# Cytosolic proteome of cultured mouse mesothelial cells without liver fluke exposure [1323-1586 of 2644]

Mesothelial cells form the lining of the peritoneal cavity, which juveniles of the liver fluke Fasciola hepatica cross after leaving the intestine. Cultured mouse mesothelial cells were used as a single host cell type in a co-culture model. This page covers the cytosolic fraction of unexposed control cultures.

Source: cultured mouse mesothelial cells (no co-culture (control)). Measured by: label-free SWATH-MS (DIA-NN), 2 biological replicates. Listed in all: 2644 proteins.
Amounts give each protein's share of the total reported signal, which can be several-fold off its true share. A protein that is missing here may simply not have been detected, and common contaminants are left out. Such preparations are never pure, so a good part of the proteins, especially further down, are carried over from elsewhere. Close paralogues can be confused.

| rank | symbol | protein | amount (ppm) | detected in | usual location |
| --- | --- | --- | --- | --- | --- |
| 1323 | Csnk1a1 | Casein kinase I isoform alpha | 55 | 2/2 | cytoplasm and cytoskeleton |
| 1324 | Ccs | Copper chaperone for superoxide dismutase | 55 | 1/2 | cytoplasm |
| 1325 | Acacb/Acaca | Acetyl-CoA carboxylase 2 | 55 | 2/2 | mitochondrion |
| 1326 | Cnot1 | CCR4-NOT transcription complex subunit 1 | 55 | 2/2 | cytoplasm and p-body |
| 1327 | Rab21 | Ras-related protein Rab-21 | 55 | 2/2 | endoplasmic reticulum and Golgi |
| 1328 | Ciapin1 | Anamorsin | 55 | 2/2 | cytoplasm and nucleus |
| 1329 | Ccdc43 | Coiled-coil domain-containing protein 43 | 54 | 2/2 |  |
| 1330 | Thumpd1 | THUMP domain-containing protein 1 | 54 | 2/2 |  |
| 1331 | Csrp1 | Cysteine and glycine-rich protein 1 | 54 | 2/2 | nucleus |
| 1332 | Dnmt1 | DNA (cytosine-5)-methyltransferase 1 | 54 | 2/2 | nucleus and cytoplasm |
| 1333 | Mcmbp | Mini-chromosome maintenance complex-binding protein | 54 | 2/2 | nucleus |
| 1334 | Twsg1 | Twisted gastrulation protein homolog 1 | 54 | 2/2 | secreted |
| 1335 | Snx4 | Sorting nexin-4 | 54 | 2/2 | early endosome and early endosome membrane |
| 1336 | Psmg2 | Proteasome assembly chaperone 2 | 54 | 2/2 | nucleus |
| 1337 | Mob4 | MOB-like protein phocein | 53 | 2/2 | cytoplasm and perinuclear region |
| 1338 | Rab6a | Ras-related protein Rab-6A | 53 | 2/2 | Golgi and cytoplasmic vesicle |
| 1339 | Tmed4 | Transmembrane emp24 domain-containing protein 4 | 53 | 1/2 | endoplasmic reticulum |
| 1340 | Exoc4 | Exocyst complex component 4 | 53 | 2/2 | midbody and midbody ring |
| 1341 | Wasl | Actin nucleation-promoting factor WASL | 53 | 2/2 | cytoplasm and cytoskeleton |
| 1342 | Dock7 | Dedicator of cytokinesis protein 7 | 53 | 2/2 | cell projection and axon |
| 1343 | Pdxdc1 | Pyridoxal-dependent decarboxylase domain-containing protein 1 | 53 | 2/2 |  |
| 1344 | Polr1b | DNA-directed RNA polymerase I subunit RPA2 | 53 | 2/2 | nucleus and nucleolus |
| 1345 | Ncbp2 | Nuclear cap-binding protein subunit 2 | 53 | 2/2 | nucleus and cytoplasm |
| 1346 | Hnrnpl | Heterogeneous nuclear ribonucleoprotein L | 53 | 2/2 | nucleus and nucleoplasm |
| 1347 | Chd1 | Chromodomain-helicase-DNA-binding protein 1 | 53 | 2/2 | nucleus and cytoplasm |
| 1348 | Cul1 | Cullin-1 | 53 | 2/2 |  |
| 1349 | Ptpn11 | Tyrosine-protein phosphatase non-receptor type 11 | 52 | 2/2 | cytoplasm |
| 1350 | Glg1 | Golgi apparatus protein 1 | 52 | 1/2 | cell membrane and Golgi |
| 1351 | Gtf2f1 | General transcription factor IIF subunit 1 | 52 | 2/2 | nucleus |
| 1352 | Coasy | Bifunctional coenzyme A synthase | 52 | 2/2 | cytoplasm and mitochondrion |
| 1353 | Yap1 | Transcriptional coactivator YAP1 | 52 | 2/2 | cytoplasm and nucleus |
| 1354 | Ehd1 | EH domain-containing protein 1 | 52 | 2/2 | recycling endosome membrane and early endosome membrane |
| 1355 | Pla2g4a | Cytosolic phospholipase A2 | 52 | 2/2 | cytoplasm and Golgi |
| 1356 | Ivns1abp | Influenza virus NS1A-binding protein homolog | 52 | 2/2 | cytoplasm and cytoskeleton |
| 1357 | Rock2 | Rho-associated protein kinase 2 | 52 | 2/2 | cytoplasm and cell membrane |
| 1358 | Aco2 | Aconitate hydratase, mitochondrial | 52 | 2/2 | mitochondrion |
| 1359 | Serf2 | Small EDRK-rich factor 2 | 51 | 2/2 |  |
| 1360 | Otud4 | OTU domain-containing protein 4 | 51 | 2/2 | cytoplasm and nucleus |
| 1361 | Cops8 | COP9 signalosome complex subunit 8 | 51 | 2/2 | cytoplasm and nucleus |
| 1362 | Dync1li1 | Cytoplasmic dynein 1 light intermediate chain 1 | 51 | 2/2 | cytoplasm and chromosome |
| 1363 | Zcchc3 | Zinc finger CCHC domain-containing protein 3 | 51 | 2/2 | cytoplasm |
| 1364 | Wdr91 | WD repeat-containing protein 91 | 51 | 2/2 | early endosome membrane and late endosome membrane |
| 1365 | Mthfd2 | Bifunctional methylenetetrahydrofolate dehydrogenase/cyclohydrolase, mitochondrial | 51 | 1/2 | mitochondrion |
| 1366 | Triobp | TRIO and F-actin-binding protein | 51 | 2/2 | nucleus and cytoplasm |
| 1367 | Tgm2 | Protein-glutamine gamma-glutamyltransferase 2 | 51 | 2/2 | cytoplasm and cytosol |
| 1368 | Cops3 | COP9 signalosome complex subunit 3 | 51 | 2/2 | cytoplasm and nucleus |
| 1369 | Colgalt1 | Procollagen galactosyltransferase 1 | 50 | 2/2 | endoplasmic reticulum |
| 1370 | Nol11 | Nucleolar protein 11 | 50 | 2/2 | nucleus and nucleolus |
| 1371 | Picalm | Phosphatidylinositol-binding clathrin assembly protein | 50 | 2/2 | cell membrane and membrane |
| 1372 | Ncaph | Condensin complex subunit 2 | 50 | 2/2 | nucleus and cytoplasm |
| 1373 | Igbp1 | Immunoglobulin-binding protein 1 | 50 | 2/2 | cytoplasm |
| 1374 | Hk2 | Hexokinase-2 | 50 | 2/2 | mitochondrion and cytoplasm |
| 1375 | Plbd2 | Putative phospholipase B-like 2 | 50 | 1/2 | lysosome |
| 1376 | Afg2a | ATPase family gene 2 protein homolog A | 50 | 2/2 | cytoplasm and mitochondrion |
| 1377 | Uggt1 | UDP-glucose:glycoprotein glucosyltransferase 1 | 50 | 2/2 | endoplasmic reticulum |
| 1378 | Zpr1 | Zinc finger protein ZPR1 | 50 | 2/2 | nucleus and cytoplasm |
| 1379 | Thoc3 | THO complex subunit 3 | 50 | 2/2 | nucleus |
| 1380 | Cd2ap | CD2-associated protein | 50 | 2/2 | cytoplasm and cytoskeleton |
| 1381 | Nup153 | Nuclear pore complex protein Nup153 | 49 | 1/2 | nucleus and nuclear pore complex |
| 1382 | Dcaf1 | DDB1- and CUL4-associated factor 1 | 49 | 2/2 | cytoplasm and nucleus |
| 1383 | Herc4 | Probable E3 ubiquitin-protein ligase HERC4 | 49 | 2/2 | cytoplasm and cytosol |
| 1384 | Prpf6 | Pre-mRNA-processing factor 6 | 49 | 2/2 | nucleus and nucleoplasm |
| 1385 | Rap1gds1 | Rap1 GTPase-GDP dissociation stimulator 1 | 49 | 2/2 | cytoplasm and cytosol |
| 1386 | Snx27 | Sorting nexin-27 | 49 | 2/2 | early endosome membrane and cytoplasm |
| 1387 | Plin2 | Perilipin-2 | 49 | 2/2 | membrane and lipid droplet |
| 1388 | Map4 | Microtubule-associated protein 4 | 49 | 2/2 | cytoplasm and cytoskeleton |
| 1389 | Tubal3 | Tubulin alpha chain-like 3 | 49 | 2/2 | cytoplasm and cytoskeleton |
| 1390 | Dctn1 | Dynactin subunit 1 | 49 | 2/2 | cytoplasm and cytoskeleton |
| 1391 | Klc2 | Kinesin light chain 2 | 49 | 2/2 | cytoplasm and cytoskeleton |
| 1392 | Mad2l1 | Mitotic spindle assembly checkpoint protein MAD2A | 49 | 2/2 | nucleus and chromosome |
| 1393 | Slk | STE20-like serine/threonine-protein kinase | 48 | 2/2 | cytoplasm |
| 1394 | Ctnnbl1 | Beta-catenin-like protein 1 | 48 | 2/2 | nucleus |
| 1395 | Cox17 | Cytochrome c oxidase copper chaperone | 48 | 2/2 | mitochondrion and cytoplasm |
| 1396 | Nup205 | Nucleoporin 205 | 48 | 2/2 |  |
| 1397 | Fubp3 | Far upstream element (FUSE) binding protein 3 | 48 | 2/2 |  |
| 1398 | Rnmt | mRNA cap guanine-N(7) methyltransferase | 48 | 2/2 | nucleus |
| 1399 | Rnaset2a/Rnaset2b | Ribonuclease T2-A | 48 | 2/2 | secreted and lysosome |
| 1400 | Nras/Kras/Hras | GTPase NRas | 48 | 2/2 | cell membrane and Golgi |
| 1401 | Stat1 | Signal transducer and activator of transcription 1 | 48 | 2/2 | cytoplasm and nucleus |
| 1402 | Rpp30 | Ribonuclease P protein subunit p30 | 48 | 2/2 | nucleus and nucleolus |
| 1403 | Ddost | Dolichyl-diphosphooligosaccharide--protein glycosyltransferase 48 kDa subunit | 48 | 2/2 | endoplasmic reticulum |
| 1404 | Ppp2r5c | Serine/threonine-protein phosphatase 2A 56 kDa regulatory subunit gamma isoform | 48 | 2/2 | nucleus and chromosome |
| 1405 | Sec23ip | SEC23-interacting protein | 48 | 2/2 | cytoplasmic vesicle and copii-coated vesicle membrane |
| 1406 | Ctbp1 | C-terminal-binding protein 1 | 47 | 2/2 | cytoplasm and nucleus |
| 1407 | Chmp3 | Charged multivesicular body protein 3 | 47 | 2/2 | cytoplasm and cytosol |
| 1408 | Urod | Uroporphyrinogen decarboxylase | 47 | 2/2 | cytoplasm and cytosol |
| 1409 | Scly | Selenocysteine lyase | 47 | 2/2 | cytoplasm and cytosol |
| 1410 | Sfpq | Splicing factor, proline- and glutamine-rich | 47 | 2/2 | nucleus and cytoplasm |
| 1411 | Rhog | Rho-related GTP-binding protein RhoG | 47 | 1/2 | cell membrane |
| 1412 | Rfc5 | Replication factor C subunit 5 | 47 | 2/2 | nucleus |
| 1413 | Ahcyl1 | S-adenosylhomocysteine hydrolase-like protein 1 | 47 | 2/2 | endoplasmic reticulum and cytoplasm |
| 1414 | Nae1 | NEDD8-activating enzyme E1 regulatory subunit | 47 | 2/2 | cell membrane |
| 1415 | Cdk6 | Cyclin-dependent kinase 6 | 47 | 2/2 | cytoplasm and nucleus |
| 1416 | Rabggta | Geranylgeranyl transferase type-2 subunit alpha | 47 | 2/2 |  |
| 1417 | Minpp1 | Multiple inositol polyphosphate phosphatase 1 | 47 | 2/2 | endoplasmic reticulum and secreted |
| 1418 | Prpf3 | U4/U6 small nuclear ribonucleoprotein Prp3 | 47 | 2/2 | nucleus |
| 1419 | Casp6 | Caspase-6 | 46 | 2/2 | cytoplasm and nucleus |
| 1420 | Erap1 | Endoplasmic reticulum aminopeptidase 1 | 46 | 2/2 | endoplasmic reticulum |
| 1421 | Lman2 | Vesicular integral-membrane protein VIP36 | 46 | 1/2 | Golgi |
| 1422 | Gtpbp4 | GTP-binding protein 4 | 46 | 2/2 | nucleus and nucleolus |
| 1423 | transcript=maker-scaffold10x_813_pilon-snap-gene-0.64-mRNA-1 |  | 46 | 1/2 |  |
| 1424 | Poglut1 | Protein O-glucosyltransferase 1 | 46 | 2/2 | endoplasmic reticulum |
| 1425 | Gnl3l | Guanine nucleotide-binding protein-like 3-like protein | 46 | 1/2 | nucleus and nucleolus |
| 1426 | Timm8a1 | Mitochondrial import inner membrane translocase subunit Tim8 A | 46 | 1/2 | mitochondrion |
| 1427 | Asrgl1 | Isoaspartyl peptidase/L-asparaginase | 46 | 2/2 | cytoplasm |
| 1428 | Ap3m1 | AP-3 complex subunit mu-1 | 46 | 2/2 | Golgi and cytoplasmic vesicle membrane |
| 1429 | Babam2 | BRISC and BRCA1-A complex member 2 | 46 | 2/2 | cytoplasm and nucleus |
| 1430 | Copg1 | Coatomer subunit gamma-1 | 46 | 2/2 | cytoplasm and cytosol |
| 1431 | Efl1 | Elongation factor-like GTPase 1 | 46 | 2/2 |  |
| 1432 | Smap2 | Stromal membrane-associated protein 2 | 46 | 2/2 | cytoplasm |
| 1433 | Ubash3b | Ubiquitin-associated and SH3 domain-containing protein B | 45 | 2/2 | cytoplasm and nucleus |
| 1434 | Ca3 | Carbonic anhydrase 3 | 45 | 2/2 | cytoplasm |
| 1435 | Tjp2 | Tight junction protein 2 | 45 | 2/2 | cell junction and adherens junction |
| 1436 | Znf622 | Cytoplasmic 60S subunit biogenesis factor ZNF622 | 45 | 2/2 | cytoplasm and nucleus |
| 1437 | Mrto4 | mRNA turnover protein 4 homolog | 45 | 2/2 | nucleus and nucleolus |
| 1438 | Nek7 | Serine/threonine-protein kinase Nek7 | 45 | 2/2 | nucleus and cytoplasm |
| 1439 | Wnk1 | Serine/threonine-protein kinase WNK1 | 45 | 2/2 | cytoplasm and nucleus |
| 1440 | Atp6v1c1 | V-type proton ATPase subunit C 1 | 45 | 2/2 | cytoplasmic vesicle and secretory vesicle |
| 1441 | Galm | Galactose mutarotase | 45 | 2/2 | cytoplasm |
| 1442 | Nfyc | Nuclear transcription factor Y subunit gamma | 45 | 1/2 | nucleus |
| 1443 | Mon2 | Protein MON2 homolog | 44 | 2/2 | early endosome membrane |
| 1444 | Acot8 | Acyl-coenzyme A thioesterase 8 | 44 | 1/2 | peroxisome |
| 1445 | Tnpo2 | Transportin-2 | 44 | 2/2 | cytoplasm and nucleus |
| 1446 | Ccdc6 | Coiled-coil domain-containing protein 6 | 44 | 2/2 | cytoplasm and cytoskeleton |
| 1447 | Impdh1 | Inosine-5'-monophosphate dehydrogenase 1 | 44 | 2/2 | cytoplasm and nucleus |
| 1448 | Dpp9 | Dipeptidyl peptidase 9 | 44 | 2/2 | cytoplasm and cytosol |
| 1449 | Ctbp2 | C-terminal-binding protein 2 | 44 | 2/2 | nucleus and synapse |
| 1450 | Ifitm3 | Interferon-induced transmembrane protein 3 | 44 | 2/2 | cell membrane and late endosome membrane |
| 1451 | Dctn4 | Dynactin subunit 4 | 44 | 2/2 | cytoplasm and cytoskeleton |
| 1452 | Ap3b1 | AP-3 complex subunit beta-1 | 44 | 2/2 | cytoplasmic vesicle and clathrin-coated vesicle membrane |
| 1453 | Pak1ip1 | p21-activated protein kinase-interacting protein 1 | 44 | 2/2 | nucleus and nucleolus |
| 1454 | Osbpl2 | Oxysterol-binding protein-related protein 2 | 44 | 2/2 | cytoplasm and cytosol |
| 1455 | Fxr2 | RNA-binding protein FXR2 | 43 | 2/2 | cytoplasm and cytoplasmic ribonucleoprotein granule |
| 1456 | Cip2a | Protein CIP2A | 43 | 2/2 | cytoplasm and chromosome |
| 1457 | Lsm2 | U6 snRNA-associated Sm-like protein LSm2 | 43 | 2/2 | nucleus |
| 1458 | Gabarapl2 | Gamma-aminobutyric acid receptor-associated protein-like 2 | 43 | 2/2 | cytoplasmic vesicle and autophagosome |
| 1459 | Gstm7 | Glutathione S-transferase Mu 7 | 43 | 2/2 | cytoplasm |
| 1460 | Nln | Neurolysin, mitochondrial | 43 | 2/2 | mitochondrion and cytoplasm |
| 1461 | Lsm12 | Protein LSM12 | 43 | 2/2 | cytoplasm |
| 1462 | Cbfb | Core-binding factor subunit beta | 43 | 2/2 | nucleus |
| 1463 | Dlg1 | Disks large homolog 1 | 43 | 1/2 | cell membrane and basolateral cell membrane |
| 1464 | Nqo2 | Ribosyldihydronicotinamide dehydrogenase [quinone] | 43 | 1/2 | cytoplasm |
| 1465 | Ddx10 | Probable ATP-dependent RNA helicase DDX10 | 42 | 2/2 | cytoplasm and nucleus |
| 1466 | Appl1 | DCC-interacting protein 13-alpha | 42 | 2/2 | early endosome membrane and nucleus |
| 1467 | Nfkb1 | Nuclear factor NF-kappa-B p105 subunit | 42 | 2/2 | cytoplasm and nucleus |
| 1468 | Brox | BRO1 domain-containing protein BROX | 42 | 2/2 | nucleus |
| 1469 | Dek | Protein DEK | 42 | 2/2 | nucleus |
| 1470 | Cul3 | Cullin-3 | 42 | 2/2 | nucleus and Golgi |
| 1471 | Vps4a | Vacuolar protein sorting-associated protein 4A | 42 | 2/2 | late endosome membrane and midbody |
| 1472 | Lmna | Prelamin-A/C | 42 | 2/2 | nucleus and nucleoplasm |
| 1473 | Arih1 | E3 ubiquitin-protein ligase ARIH1 | 42 | 2/2 | cytoplasm and nucleus |
| 1474 | Skic2 | Superkiller complex protein 2 | 42 | 2/2 | nucleus and cytoplasm |
| 1475 | Oxct1 | Succinyl-CoA:3-ketoacid coenzyme A transferase 1, mitochondrial | 42 | 2/2 | mitochondrion |
| 1476 | Trmt1 | tRNA (guanine(26)-N(2))-dimethyltransferase | 42 | 2/2 | mitochondrion and nucleus |
| 1477 | Ephx1 | Epoxide hydrolase 1 | 42 | 1/2 | microsome membrane and endoplasmic reticulum |
| 1478 | Hdac1 | Histone deacetylase 1 | 42 | 2/2 | nucleus |
| 1479 | Pmpca | Mitochondrial-processing peptidase subunit alpha | 42 | 1/2 | mitochondrion |
| 1480 | Chd4 | Chromodomain-helicase-DNA-binding protein 4 | 42 | 2/2 | nucleus and cytoplasm |
| 1481 | P3h1 | Prolyl 3-hydroxylase 1 | 42 | 2/2 | endoplasmic reticulum and secreted |
| 1482 | Anapc4 | Anaphase-promoting complex subunit 4 | 42 | 2/2 | nucleus |
| 1483 | Abcb1b/Abcb1a | ATP-dependent translocase ABCB1 | 42 | 2/2 | cell membrane and apical cell membrane |
| 1484 | Cdc123 | Translation initiation factor eIF2 assembly protein | 42 | 2/2 | cytoplasm |
| 1485 | Sf3a2 | Splicing factor 3A subunit 2 | 41 | 2/2 | nucleus |
| 1486 | Pak1 | Serine/threonine-protein kinase PAK 1 | 41 | 2/2 | cytoplasm and cell junction |
| 1487 | Rab10 | Ras-related protein Rab-10 | 41 | 2/2 | cytoplasmic vesicle membrane and Golgi |
| 1488 | Acot2 | Acyl-coenzyme A thioesterase 2, mitochondrial | 41 | 1/2 | mitochondrion |
| 1489 | Lrrc40 | Leucine-rich repeat-containing protein 40 | 41 | 2/2 |  |
| 1490 | Lrrfip1 | Leucine-rich repeat flightless-interacting protein 1 | 41 | 2/2 | nucleus and cytoplasm |
| 1491 | Top2a | DNA topoisomerase 2-alpha | 41 | 2/2 | cytoplasm and nucleus |
| 1492 | Mob1b/Mob1a | MOB kinase activator 1B | 41 | 2/2 | cytoplasm and nucleus |
| 1493 | Cdc23 | Cell division cycle protein 23 homolog | 41 | 2/2 |  |
| 1494 | S100a4 | Protein S100-A4 | 41 | 2/2 | secreted and nucleus |
| 1495 | Ubap2l | Ubiquitin-associated protein 2-like | 41 | 2/2 | nucleus and chromosome |
| 1496 | Gys1 | Glycogen [starch] synthase, muscle | 41 | 2/2 |  |
| 1497 | Polr3a | DNA-directed RNA polymerase subunit | 41 | 2/2 |  |
| 1498 | Fhl1 | Four and a half LIM domains protein 1 | 40 | 2/2 | cytoplasm and nucleus |
| 1499 | Agpat4 | 1-acyl-sn-glycerol-3-phosphate acyltransferase delta | 40 | 1/2 | endoplasmic reticulum |
| 1500 | Nup37 | Nucleoporin Nup37 | 40 | 2/2 | chromosome and centromere |
| 1501 | Wdr70 | WD repeat-containing protein 70 | 40 | 2/2 |  |
| 1502 | Ints11 | Integrator complex subunit 11 | 40 | 2/2 | nucleus and cytoplasm |
| 1503 | Tcp11l1 | T-complex protein 11-like protein 1 | 40 | 2/2 |  |
| 1504 | Usp28 | Ubiquitin carboxyl-terminal hydrolase 28 | 40 | 2/2 | nucleus and nucleoplasm |
| 1505 | Supt5h | Transcription elongation factor SPT5 | 40 | 2/2 | nucleus |
| 1506 | Rex1bd | Required for excision 1-B domain-containing protein | 40 | 2/2 |  |
| 1507 | Ttc27 | Tetratricopeptide repeat protein 27 | 40 | 2/2 |  |
| 1508 | Dnm3 | Dynamin-3 | 40 | 2/2 | cytoplasm and cytoskeleton |
| 1509 | Elac2 | Zinc phosphodiesterase ELAC protein 2 | 40 | 2/2 | mitochondrion and nucleus |
| 1510 | Metap1 | Methionine aminopeptidase 1 | 40 | 2/2 | cytoplasm |
| 1511 | Ptar1 | Protein prenyltransferase alpha subunit repeat containing 1 | 39 | 2/2 |  |
| 1512 | Hnrnpll | Heterogeneous nuclear ribonucleoprotein L-like | 39 | 2/2 |  |
| 1513 | Tufm | Elongation factor Tu, mitochondrial | 39 | 1/2 | mitochondrion |
| 1514 | Ppig | Peptidyl-prolyl cis-trans isomerase G | 39 | 2/2 | nucleus |
| 1515 | Man2c1 | Alpha-mannosidase 2C1 | 39 | 2/2 | cytoplasm |
| 1516 | Ppme1 | Protein phosphatase methylesterase 1 | 39 | 2/2 |  |
| 1517 | Csk | Tyrosine-protein kinase CSK | 39 | 2/2 | cytoplasm and cell membrane |
| 1518 | Dcaf8 | DDB1- and CUL4-associated factor 8 | 39 | 2/2 | nucleus and cytoplasm |
| 1519 | Metap2 | Methionine aminopeptidase 2 | 39 | 2/2 | cytoplasm |
| 1520 | Dync1i2 | Cytoplasmic dynein 1 intermediate chain 2 | 39 | 2/2 | cytoplasm and cytoskeleton |
| 1521 | Carnmt1 | Carnosine N-methyltransferase | 39 | 1/2 | cytoplasm and cytosol |
| 1522 | Paip1 | Polyadenylate-binding protein-interacting protein 1 | 39 | 2/2 | cytoplasm |
| 1523 | Cnrip1 | CB1 cannabinoid receptor-interacting protein 1 | 38 | 2/2 |  |
| 1524 | Nelfcd | Negative elongation factor D | 38 | 2/2 | nucleus |
| 1525 | Cs | Citrate synthase, mitochondrial | 38 | 2/2 | mitochondrion |
| 1526 | Xrcc5 | X-ray repair cross-complementing protein 5 | 38 | 2/2 | nucleus and nucleolus |
| 1527 | Pold2 | DNA polymerase delta subunit 2 | 38 | 2/2 | nucleus |
| 1528 | Wipf1 | WAS/WASL-interacting protein family member 1 | 38 | 2/2 | cytoplasmic vesicle and cytoplasm |
| 1529 | Naxd | ATP-dependent (S)-NAD(P)H-hydrate dehydratase | 38 | 1/2 | mitochondrion |
| 1530 | Ube2v1 | Ubiquitin-conjugating enzyme E2 variant 1 | 38 | 2/2 | nucleus |
| 1531 | Pacsin2 | Protein kinase C and casein kinase substrate in neurons protein 2 | 38 | 2/2 | cytoplasm and cytoskeleton |
| 1532 | Zyx | Zyxin | 38 | 2/2 | cytoplasm and cytoskeleton |
| 1533 | Abcf3 | ATP-binding cassette sub-family F member 3 | 38 | 2/2 |  |
| 1534 | Actb | Actin, beta | 38 | 2/2 |  |
| 1535 | Pum1 | Pumilio homolog 1 | 38 | 1/2 | cytoplasm and p-body |
| 1536 | Zc3h14 | Zinc finger CCCH domain-containing protein 14 | 38 | 1/2 | nucleus |
| 1537 | Phax | Phosphorylated adapter RNA export protein | 38 | 2/2 | nucleus and nucleoplasm |
| 1538 | Rtn3 | Reticulon-3 | 38 | 2/2 | endoplasmic reticulum and Golgi |
| 1539 | Hpcal1 | Hippocalcin-like protein 1 | 37 | 2/2 | membrane |
| 1540 | Snrpc | U1 small nuclear ribonucleoprotein C | 37 | 1/2 | nucleus |
| 1541 | Nudcd1 | NudC domain-containing protein 1 | 37 | 2/2 | cytoplasm and nucleus |
| 1542 | Rab18 | Ras-related protein Rab-18 | 37 | 2/2 | endoplasmic reticulum and Golgi |
| 1543 | Clns1a | Methylosome subunit pICln | 37 | 2/2 | cytoplasm and cytosol |
| 1544 | Pus7 | Pseudouridylate synthase 7 homolog | 37 | 2/2 | nucleus |
| 1545 | Tmed10 | Transmembrane emp24 domain-containing protein 10 | 37 | 1/2 | endoplasmic reticulum and Golgi |
| 1546 | Vasp | Vasodilator-stimulated phosphoprotein | 37 | 2/2 | cytoplasm and cytoskeleton |
| 1547 | Chmp2b | Charged multivesicular body protein 2b | 37 | 2/2 | cytoplasm and cytosol |
| 1548 | Nup214 | Nuclear pore complex protein Nup214 | 37 | 2/2 | nucleus and nuclear pore complex |
| 1549 | Stam2 | Signal transducing adapter molecule 2 | 37 | 2/2 | cytoplasm and early endosome membrane |
| 1550 | Cryz | Quinone oxidoreductase | 37 | 2/2 | cytoplasm |
| 1551 | Stk39 | STE20/SPS1-related proline-alanine-rich protein kinase | 37 | 2/2 | cytoplasm and nucleus |
| 1552 | Bclaf1 | Bcl-2-associated transcription factor 1 | 36 | 2/2 | cytoplasm and nucleus |
| 1553 | Psmg1 | Proteasome assembly chaperone 1 | 36 | 1/2 | cytoplasm and endoplasmic reticulum |
| 1554 | Ndrg3 | Protein NDRG3 | 36 | 2/2 |  |
| 1555 | Pdcd10 | Programmed cell death protein 10 | 36 | 2/2 | cytoplasm and Golgi |
| 1556 | Septin11 | Septin-11 | 36 | 2/2 | cytoplasm and cytoskeleton |
| 1557 | Tatdn1 | Deoxyribonuclease TATDN1 | 36 | 2/2 | nucleus |
| 1558 | Vwa8 | von Willebrand factor A domain-containing protein 8 | 36 | 1/2 | mitochondrion |
| 1559 | Ascc3 | Activating signal cointegrator 1 complex subunit 3 | 36 | 2/2 | nucleus and cytoplasm |
| 1560 | Samhd1 | Deoxynucleoside triphosphate triphosphohydrolase SAMHD1 | 36 | 2/2 | nucleus and chromosome |
| 1561 | Cpsf3 | Cleavage and polyadenylation specificity factor subunit 3 | 36 | 2/2 | nucleus |
| 1562 | Surf4 | Surfeit locus protein 4 | 36 | 1/2 | endoplasmic reticulum and Golgi |
| 1563 | Baiap2 | BAR/IMD domain-containing adapter protein 2 | 36 | 2/2 | cytoplasm and membrane |
| 1564 | Copz1 | Coatomer subunit zeta-1 | 36 | 2/2 | cytoplasm and Golgi |
| 1565 | transcript=maker-scaffold10x_1087_pilon-snap-gene-0.71-mRNA-1 |  | 36 | 1/2 |  |
| 1566 | Dhps | Deoxyhypusine synthase | 36 | 2/2 |  |
| 1567 | Stk3 | Serine/threonine-protein kinase 3 | 35 | 2/2 | cytoplasm and nucleus |
| 1568 | Eml4 | Echinoderm microtubule-associated protein-like 4 | 35 | 2/2 | cytoplasm and cytoskeleton |
| 1569 | Stk38 | Serine/threonine-protein kinase 38 | 35 | 2/2 | nucleus and cytoplasm |
| 1570 | Arl2bp | ADP-ribosylation factor-like protein 2-binding protein | 35 | 1/2 | cytoplasm and mitochondrion |
| 1571 | Arpc5l | Actin-related protein 2/3 complex subunit 5-like protein | 35 | 2/2 | cytoplasm and cytoskeleton |
| 1572 | Fdps | Farnesyl pyrophosphate synthase | 35 | 2/2 | cytoplasm |
| 1573 | Ilf2 | Interleukin enhancer-binding factor 2 | 35 | 2/2 | nucleus and nucleolus |
| 1574 | Trip10 | Cdc42-interacting protein 4 | 35 | 2/2 | cytoplasm and cytoskeleton |
| 1575 | Ppil3 | Peptidyl-prolyl cis-trans isomerase-like 3 | 35 | 2/2 |  |
| 1576 | Atp6v1h | V-type proton ATPase subunit H | 35 | 2/2 | cytoplasmic vesicle and clathrin-coated vesicle membrane |
| 1577 | Tspan3 | Tetraspanin-3 | 35 | 1/2 | membrane |
| 1578 | Cks2 | Cyclin-dependent kinases regulatory subunit 2 | 35 | 1/2 |  |
| 1579 | Ddx42 | ATP-dependent RNA helicase DDX42 | 35 | 1/2 | cytoplasm and nucleus |
| 1580 | Impa2 | Inositol monophosphatase 2 | 35 | 2/2 | cytoplasm |
| 1581 | Fkbp7 | Peptidyl-prolyl cis-trans isomerase FKBP7 | 35 | 1/2 | endoplasmic reticulum |
| 1582 | Ccar1 | Cell division cycle and apoptosis regulator protein 1 | 35 | 2/2 | cytoplasm and perinuclear region |
| 1583 | Phkb | Phosphorylase b kinase regulatory subunit beta | 34 | 2/2 | cell membrane |
| 1584 | Ppp4r2 | Serine/threonine-protein phosphatase 4 regulatory subunit 2 | 34 | 2/2 | cytoplasm and cytoskeleton |
| 1585 | Thrap3 | Thyroid hormone receptor-associated protein 3 | 34 | 2/2 | nucleus and nucleoplasm |
| 1586 | Rnaseh2a | Ribonuclease H2 subunit A | 34 | 2/2 | nucleus |